RpL3 (Large ribosomal subunit protein uL3), Drosophila melanogaster [O16797]

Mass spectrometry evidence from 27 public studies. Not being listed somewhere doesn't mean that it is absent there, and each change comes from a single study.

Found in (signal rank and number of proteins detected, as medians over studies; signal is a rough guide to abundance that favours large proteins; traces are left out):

  testis  #81 of 5700 (1 study)
  prepupa  #140 of 6900 (1 study)
  S2 cells  #75 of 1400 (1 study)
  S2 cells (Drosophila melanogaster with Cricket paralysis virus)  #56 of 750 (2 studies, 29 to 83)
  embryo  #82 of 1600 (1 study)
  S2R+ cells  #160 of 4200 (1 study)
  male accessory gland  #94 of 1500 (1 study)
  larva  #200 of 5100 (2 studies, 77 to 320)
  trachea  #97 of 700 (1 study)
  flight muscle  #180 of 2200 (1 study)
  midgut  #150 of 1400 (3 studies, 56 to 370)
  head  #290 of 4600 (4 studies, 49 to 400)
  whole body  #330 of 3100 (3 studies, 240 to 640)
  female reproductive tract  #310 of 1700 (1 study)
  preblastoderm embryo extract  #430 of 2500 (1 study)

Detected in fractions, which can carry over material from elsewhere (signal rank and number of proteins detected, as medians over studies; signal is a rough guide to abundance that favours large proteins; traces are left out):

  ovarian somatic cells, chromatin  #17 of 690 (1 study)
  S2 cells, lipid droplets  #42 of 4100 (1 study)
  Kc167 cells, nucleus  #40 of 3600 (1 study)
  embryo, nucleus  #75 of 3600 (1 study)
  L2-4 cells, membranes  #100 of 3900 (1 study)
  L2-4 cells, cytoplasm  #100 of 3300 (1 study)
  L2-4 cells, final pellet  #110 of 3300 (1 study)
  L2-4 cells, soluble nuclear extract  #120 of 3800 (1 study)
  embryo, nuclear matrix  #110 of 1300 (1 study)
  L2-4 cells, chromatin  #200 of 3400 (1 study)
  brain, mitochondria  #230 of 2000 (1 study)

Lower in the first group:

  P. entomophila infection (16 h) vs uninfected [dissected guts of adult female Drosophila melanogaster]: 1.6-fold (n=5)